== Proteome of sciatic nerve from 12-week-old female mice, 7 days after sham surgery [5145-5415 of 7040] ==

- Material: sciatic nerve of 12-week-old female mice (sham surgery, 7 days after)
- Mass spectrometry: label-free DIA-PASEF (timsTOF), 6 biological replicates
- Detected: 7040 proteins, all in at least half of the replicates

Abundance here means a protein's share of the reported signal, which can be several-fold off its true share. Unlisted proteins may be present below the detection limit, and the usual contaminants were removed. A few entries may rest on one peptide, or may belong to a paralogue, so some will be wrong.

Mtif2: 12 ppm; Plcxd3: 12 ppm; Mrps11: 12 ppm; Cox17: 12 ppm; Tmem38b: 12 ppm; Nipbl: 12 ppm; Rabgap1l: 12 ppm; Mpzl2: 12 ppm; Plekha1: 12 ppm; Vkorc1l1: 12 ppm; Isca1: 12 ppm; Plekhg5: 12 ppm; Kalrn/Trio: 12 ppm; Arhgef10l: 12 ppm; Hmcn2: 12 ppm; Tbc1d23: 12 ppm; C2cd5: 12 ppm; Tapbpl: 12 ppm.
Sco1: 12 ppm; Wdr45: 12 ppm; Ogfod3: 12 ppm; Epg5: 12 ppm; Cyp4b1: 12 ppm; Shfl: 12 ppm; Abca7: 12 ppm; Kazn: 12 ppm; Smad1/Smad5: 12 ppm; Cd302: 12 ppm; Pcm1: 12 ppm; Safb2: 12 ppm; Pank2/Pank3: 12 ppm; Nkiras2: 12 ppm; Rnd3: 12 ppm; Ndufaf5: 12 ppm; Txnrd3: 12 ppm; Ergic2: 12 ppm.
Arhgap30/Arhgap31: 12 ppm; Rbmxl1: 12 ppm; Coq8a: 12 ppm; Get1: 12 ppm; Zfyve1: 12 ppm; Crym: 12 ppm; Ripk2: 12 ppm; Pld2: 12 ppm; Ca4: 12 ppm; Arl15: 12 ppm; Arhgap21: 12 ppm; Galnt17: 12 ppm; Rcbtb2: 12 ppm; Washc3: 12 ppm; Grwd1: 12 ppm; Cetn1/Cetn2: 12 ppm; Coq3: 12 ppm; Pcif1: 12 ppm.
Stim2: 12 ppm; Sidt2: 12 ppm; Pcdhga4: 12 ppm; Txndc15: 12 ppm; Vps8: 12 ppm; Arfgef3: 12 ppm; Pes1: 12 ppm; Krt19: 12 ppm; Unc119/Unc119b: 12 ppm; Ftsj3: 12 ppm; Pnkd: 12 ppm; Uvrag: 12 ppm; Ca14: 12 ppm; Trmt10c: 12 ppm; Cops7b: 12 ppm; Flrt3: 12 ppm; Osbpl5/Osbpl8: 12 ppm; Mff: 12 ppm.
Atp8a2: 12 ppm; Arid1b: 12 ppm; Mest: 12 ppm; Ttc27: 12 ppm; Stk11: 12 ppm; Pno1: 12 ppm; Ip6k1: 12 ppm; Obsl1: 12 ppm; Mocs3: 12 ppm; Madd: 12 ppm; Atpaf1: 12 ppm; Lbh: 12 ppm; Chac2: 12 ppm; Nol7: 12 ppm; Hypk: 12 ppm; Pik3ap1: 12 ppm; Rab9b: 12 ppm; Zmat2: 12 ppm.
Bccip: 12 ppm; Fyttd1: 12 ppm; Nelfcd: 12 ppm; Ctdspl: 12 ppm; Rabac1: 12 ppm; Nav1: 12 ppm; Nfyb: 12 ppm; Fez1: 12 ppm; Slc12a7: 12 ppm; Lrrk2: 12 ppm; Dmxl1: 12 ppm; Slc12a6: 12 ppm; P2ry12: 12 ppm; Snx8: 12 ppm; Ube3b: 12 ppm; Lrrc25: 12 ppm; Tmbim6: 12 ppm; Ppp4r2: 12 ppm.
Hexim1: 12 ppm; mt-Nd3: 12 ppm; Nubpl: 12 ppm; Nrbf2: 12 ppm; Alg11: 12 ppm; Eeig2: 12 ppm; Grk5/Grk6: 12 ppm; Cox7a2l: 12 ppm; Bcl2l2: 12 ppm; Ctdnep1: 12 ppm; Kctd10: 12 ppm; Parl: 12 ppm; Rcsd1: 11 ppm; Pik3c2a: 11 ppm; Nup58: 11 ppm; Rnf20: 11 ppm; Fbxo4: 11 ppm; Mid1ip1: 11 ppm.
Thoc5: 11 ppm; Nat10: 11 ppm; Npnt: 11 ppm; Tsr1: 11 ppm; Rpl7l1: 11 ppm; Echdc3: 11 ppm; Tcaf2: 11 ppm; Tab2: 11 ppm; Usp48: 11 ppm; Crybg3: 11 ppm; Ttn: 11 ppm; Snx33: 11 ppm; Selenom: 11 ppm; Upp1: 11 ppm; Ppl: 11 ppm; Eva1b: 11 ppm; Ift122: 11 ppm; Irf2bpl: 11 ppm.
Faah: 11 ppm; Hikeshi: 11 ppm; Armcx2: 11 ppm; Ptprm: 11 ppm; Col8a1: 11 ppm; Dstyk: 11 ppm; Dpf2: 11 ppm; Pros1: 11 ppm; Rrm2/Rrm2b: 11 ppm; Slc5a3: 11 ppm; Coa7: 11 ppm; Micu3: 11 ppm; Nod1: 11 ppm; Pde2a: 11 ppm; Mad1l1: 11 ppm; Trmt2a: 11 ppm; Golph3l: 11 ppm; Ctnna2: 11 ppm.
Tmcc3: 11 ppm; Lpin1: 11 ppm; Aplp2: 11 ppm; Fez2: 11 ppm; Kdm3b: 11 ppm; Mtmr10: 11 ppm; Akap8l: 11 ppm; Acot8: 11 ppm; Sh2b1: 11 ppm; Ppp3cc: 11 ppm; Rfc1: 11 ppm; Ttc23l: 11 ppm; Sugp1: 11 ppm; Lcat: 11 ppm; Mrps6: 11 ppm; Adcy9: 11 ppm; Nfyc: 11 ppm; Focad: 11 ppm.
Bin2: 11 ppm; Naa30: 11 ppm; Rhoj: 11 ppm; Ubl7: 11 ppm; Cars2: 11 ppm; Ctdp1: 11 ppm; Siae: 11 ppm; Lrch1: 11 ppm; Lynx1: 11 ppm; Pisd: 11 ppm; C1galt1: 11 ppm; Mgp: 11 ppm; Hdac4: 11 ppm; Apcs: 11 ppm; Casp7: 11 ppm; Magi3: 11 ppm; Edc3: 11 ppm; Wapl: 11 ppm.
Pmvk: 11 ppm; Fxyd6: 11 ppm; Rfc3: 11 ppm; Tanc2: 11 ppm; Frmd6: 11 ppm; Mcat: 11 ppm; Cdc123: 11 ppm; Clip3: 11 ppm; Ncor2: 11 ppm; Mdc1: 11 ppm; Hat1: 11 ppm; Rassf4: 11 ppm; Dbndd2: 11 ppm; Dusp14: 11 ppm; Gga2: 11 ppm; Xrcc1: 11 ppm; Psd3: 11 ppm; Rtn4rl2: 11 ppm.
Zswim8: 11 ppm; Rph3a: 11 ppm; Cmip: 11 ppm; Mrps10: 11 ppm; Sema6d: 11 ppm; Lonp2: 11 ppm; Cnot7: 11 ppm; Tle3: 11 ppm; Rapgef2: 11 ppm; Timmdc1: 11 ppm; Snrpc: 11 ppm; Wwc2: 11 ppm; Saal1: 11 ppm; Usp19: 11 ppm; Hmga2: 11 ppm; Galt: 11 ppm; Saa4: 11 ppm; Mrpl48: 11 ppm.
Acvrl1: 11 ppm; Sowahc: 11 ppm; Prss23: 11 ppm; Ccdc91: 11 ppm; Chn1: 11 ppm; Ltc4s: 11 ppm; Bmpr1a: 11 ppm; Aass: 11 ppm; Wdr41: 11 ppm; Rbpms: 11 ppm; Ttc7a: 11 ppm; Sash3: 11 ppm; Ifngr1: 11 ppm; Psmg3: 11 ppm; IntS13: 11 ppm; Srd5a3: 11 ppm; Pik3ca: 11 ppm; Cmtm7: 11 ppm.
Phax: 11 ppm; Plxna4: 11 ppm; Inpp5b: 11 ppm; Ints1: 11 ppm; Fto: 11 ppm; Vash1: 11 ppm; Ubac1: 11 ppm; Wdr70: 11 ppm; Bin3: 11 ppm; Nvl: 11 ppm; Limk2: 11 ppm; Cplx2: 11 ppm; Ipo13: 11 ppm; Cpsf2: 11 ppm; Ndufaf4: 11 ppm; Trim14: 11 ppm; Zfyve27: 11 ppm; Ddx41: 11 ppm.
Mettl3: 11 ppm.